Effect of 24-hour refrigeration before freezing on human urine in borate tubes (HILIC LC-MS, negative mode)

Spot urine from adult volunteers collected in borate preservative tubes was either snap-frozen immediately or kept in a refrigerator for 24 hours before freezing. Polar compounds were then measured by HILIC LC-MS in negative mode. Borate forms complexes with molecules bearing neighbouring hydroxyl groups.

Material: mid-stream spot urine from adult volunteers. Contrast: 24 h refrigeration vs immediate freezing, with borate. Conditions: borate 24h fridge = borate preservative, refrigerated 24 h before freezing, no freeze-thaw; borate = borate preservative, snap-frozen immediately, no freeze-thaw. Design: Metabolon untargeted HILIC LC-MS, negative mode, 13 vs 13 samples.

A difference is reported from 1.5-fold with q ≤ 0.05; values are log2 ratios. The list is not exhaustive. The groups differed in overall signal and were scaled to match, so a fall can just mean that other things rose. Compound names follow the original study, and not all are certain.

Of 98 compounds compared, none was higher and 4 lower in “borate 24h fridge” than in “borate”.

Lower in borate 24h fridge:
Glucaric acid: -2.6; Gluconic acid: -2.5; Galactonic acid: -1.2; Arabonic acid or Xylonic acid: -1.0.

The compounds that fall include the sugar acids glucaric, gluconic, galactonic and arabonic or xylonic acid, all of which carry neighbouring hydroxyl groups that can bind borate.